# Macaca mulatta MPST (Sulfurtransferase)

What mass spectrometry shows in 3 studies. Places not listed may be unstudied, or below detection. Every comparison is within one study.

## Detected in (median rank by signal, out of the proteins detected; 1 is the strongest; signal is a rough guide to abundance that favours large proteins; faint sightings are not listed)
• liver: no. 130 of 4900 (1 study)
• kidney: no. 270 of 5900 (1 study)
• skeletal muscle: no. 190 of 2000 (1 study)
• uterus: no. 400 of 4800 (1 study)
• fallopian tube: no. 510 of 6400 (1 study)
• aortic arch: no. 470 of 4800 (1 study)
• skin of back: no. 580 of 5300 (1 study)
• pancreas: no. 580 of 5300 (1 study)
• heart: no. 470 of 3300 (1 study)
• femoral vein: no. 470 of 3300 (1 study)
• stomach: no. 680 of 6600 (1 study)
• ovary: no. 570 of 4400 (1 study)
• lung: no. 700 of 6200 (1 study)
• spleen: no. 760 of 6400 (1 study)
• femoral artery: no. 570 of 3500 (1 study)
• thymus: no. 800 of 6800 (1 study)
• seminal plasma: no. 420 of 1600 (1 study)
• adrenal gland: no. 950 of 7100 (1 study)
• cecum: no. 910 of 6500 (1 study)
• pituitary gland: no. 1000 of 7200 (1 study)
• ileocecum: no. 870 of 5300 (1 study)
• duodenum: no. 930 of 5900 (1 study)
• thyroid gland: no. 870 of 5000 (1 study)
• hippocampus: no. 960 of 5800 (1 study)
• hypothalamus: no. 1000 of 6100 (1 study)
• supramarginal gyrus: no. 1200 of 6200 (1 study)
• frontal pole: no. 1200 of 6000 (1 study)
• facial skin: no. 910 of 3400 (1 study)
• superior temporal gyrus: no. 1300 of 6000 (1 study)
• entorhinal cortex: no. 780 of 1300 (1 study)
• primary visual cortex: no. 780 of 1200 (1 study)
• carotid artery: no. 2900 of 4500 (1 study)